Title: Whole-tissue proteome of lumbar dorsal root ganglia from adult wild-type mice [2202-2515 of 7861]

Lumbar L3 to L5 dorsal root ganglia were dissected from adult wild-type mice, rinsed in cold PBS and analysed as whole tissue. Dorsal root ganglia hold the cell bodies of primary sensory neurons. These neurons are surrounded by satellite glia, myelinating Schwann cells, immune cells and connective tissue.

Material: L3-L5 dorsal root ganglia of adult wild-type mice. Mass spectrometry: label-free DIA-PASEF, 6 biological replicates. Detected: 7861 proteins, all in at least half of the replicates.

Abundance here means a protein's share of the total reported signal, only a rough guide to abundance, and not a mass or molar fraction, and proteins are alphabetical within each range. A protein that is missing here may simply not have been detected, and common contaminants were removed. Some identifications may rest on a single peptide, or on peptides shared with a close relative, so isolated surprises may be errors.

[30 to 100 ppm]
* Aars2
* Abca8b
* Abcg2
* Afg3l2
* Agap3
* Agfg1
* Agpat1
* Agrn
* Ahcyl2
* Alad
* Alcam
* Aldh1l1
* Amacr
* Amfr
* Araf
* Arfip2
* Arglu1
* Arhgap17
* Arhgap35
* Armc1
* Ascc3
* Asph
* Atg4b
* Atp9a
* Atrx
* Atxn2
* Aup1
* Bag6
* Bcl2l13
* Bclaf1
* Ca1
* Cacna2d1
* Calb1
* Card19
* Cbr3
* Cdc42bpa
* Cdk5rap3
* Cenpv
* Chid1
* Chmp1a
* Chmp1b2
* Chmp2b
* Chmp5
* Chmp6
* Chp1
* Cisd3
* Cnbp
* Cog6
* Cog7
* Col5a1
* Colgalt1
* Coq9
* Cpsf6
* Cpsf7
* Crip1
* Crot
* Crppa
* Csk
* Csnk1a1
* Cstb
* Ctnna2
* Cul4a/Cul4b
* Cyp51a1
* Dbt
* Dctn3
* Ddx19a
* Ddx58
* Dgkz
* Diablo
* Dip2b
* Dmtn
* Dnajc6
* Dnajc8
* Echdc1
* Ecpas
* Eif3m
* Emc10
* Enpp1
* Entpd1
* Exosc9
* F11r
* Faf1
* Fahd2
* Fam98b
* Far1
* Farp1
* Fdx1
* Fdxr
* Fgf2
* Fmod
* Fn3krp
* Fnbp1l
* Fntb
* Fsd1l
* Fv1
* Galk1
* Galnt17
* Gar1
* Gba
* Gbe1
* Gclc
* Gde1
* Glipr2
* Gltp
* Gnpda1
* Golt1b
* Gripap1
* Grk2
* Grpel1
* Grsf1
* Gspt1/Gspt2
* Gstt1
* Gtf2i
* H2-Q8
* Hexa
* Hhatl
* Hid1
* Hkdc1
* Hmgb3
* Hnrnpul1
* Htra2
* Iap
* Ide
* Ik
* Impact
* Impdh1
* Inf2
* Irgq
* Isca2
* Itga2
* Kank2
* Kcna1
* Kpna3
* Kpna4
* Kpna6
* Lamtor2
* Lars2
* Lgals9
* Lgi3
* Lhfpl2
* Lrrc57
* Lsm4
* Lsm5
* Ltbp4
* Lypla2
* Lztfl1
* Maged1
* Magee1
* Manba
* Map4k5
* Map7d1
* Mapk9
* Mccc2
* Mcu
* Mecr
* Mfap1a/Mfap1b
* Mfsd2a
* Mgll
* Mgst1
* Mia3
* Micos10
* Mien1
* Mri1
* Mrpl2
* Mrpl44
* Mrpl45
* Mtcl1
* Mtor
* Mup2
* Myadm
* Mybbp1a
* Mydgf
* Myl1
* Myo1e
* Naprt
* Ncstn
* Ndrg3
* Ndst4
* Ndufb1
* Nedd8
* Nexn
* Nfia
* Ngfr
* Nhlrc2
* Nop58
* Nsun2
* Ntaq1
* Pak2/Pak3
* Palmd
* Paqr9
* Parp1
* Pcbd1
* Pex14
* Pfas
* Pfkfb2
* Pgs1
* Phka2
* Pi4ka
* Pigs
* Pip4p1
* Pkig
* Plcd4
* Pmm2
* Pnkp
* Pnpla8
* Ppm1b
* Ppp6c
* Prkaa1
* Prkag2
* Prmt1
* Prmt5
* Prpf4
* Prpsap2
* Psmd9
* Psph
* Ptrh2
* Pxn
* Ranbp2
* Ranbp3
* Rbbp9
* Rbm8a
* Rcn2
* Rcn3
* Rdh14
* Rgs10
* Rimkla
* Rnpep
* Rock1/Rock2
* Rpl39
* Ryr2
* Sars2
* Scamp3
* Scfd2
* Sdf4
* Sec61a2
* Sec61g
* Sec62
* Sephs1
* Serpinf1
* Setd7
* Sft2d2
* Shfl
* Shmt2
* Slc1a4
* Slc30a9
* Slc7a2
* Slc9a3r2
* Smarcc2
* Smc1a
* Snf8
* Snrpb2
* Snrpf
* Spag9
* Spcs2
* Spryd7
* Sqor
* Srrm1
* Srrm2
* Srrt
* Ssr2
* Ssu72
* Stam
* Stmn2
* Strn
* Strn3
* Sun2
* Syt2
* Tbc1d4
* Tcp11l1
* Tdrkh
* Tfam
* Tfrc
* Them4
* Tia1/Tial1
* Tial1
* Tm7sf2
* Tmco1
* Tmem160
* Tmem63b
* Tmod1
* Top3b
* Tor1aip1
* Tpsb2
* Tsnax
* Tspan15
* Tspan8
* Ttc5
* Ttc7b
* Ttc9
* Txlna
* Txndc12
* Txnrd2
* Uba6
* Ubash3b
* Ube2j1
* Ube4a
* Ubfd1
* Ubqln1/Ubqln2
* Ubxn6
* Uchl5
* Ufc1
* Ufl1
* Ugdh
* Ugt1a6
* Urod
* Vamp3
* Vamp7
* Vma21
* Vps16
* Vps33a
* Vta1
* Wasf2
* Xpo5
* Znf207